== Proteins captured with Dnaaf4-mVenus from Drosophila melanogaster testes ==

Dnaaf4 is a dynein axonemal assembly factor, a co-chaperone that is thought to help assemble the axonemal dynein motors of the sperm flagellum in the cytoplasm. The fly protein lacks the TPR domain that is thought to recruit HSP90 in the human protein, and the study finds that fly Dnaaf4 does not bind Hsp90. Dnaaf4 fused to the fluorescent protein mVenus and expressed from its own gene region was pulled down from adult testis lysates on GFP-binding beads. The capture was compared with pull-downs of an unrelated membrane-targeted mVenus (GAP43-mVenus) driven in the male germline.

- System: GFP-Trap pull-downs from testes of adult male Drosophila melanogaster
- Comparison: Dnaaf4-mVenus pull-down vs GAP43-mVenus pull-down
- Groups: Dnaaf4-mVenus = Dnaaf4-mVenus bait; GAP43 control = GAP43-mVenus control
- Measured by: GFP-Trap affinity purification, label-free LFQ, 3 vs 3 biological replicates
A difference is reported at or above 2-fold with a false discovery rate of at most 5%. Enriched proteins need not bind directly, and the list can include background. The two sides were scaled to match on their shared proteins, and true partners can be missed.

Of 980 proteins compared, 1 was enriched.

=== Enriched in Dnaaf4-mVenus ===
Dynein axonemal assembly factor 4 (Dnaaf4) [Q9VKJ5]: 370×, 3/3 agree.

The bait itself is strongly enriched over the control. Expected partners such as Dnaaf6 were not detected, so these conditions may not capture Dnaaf4 partners efficiently.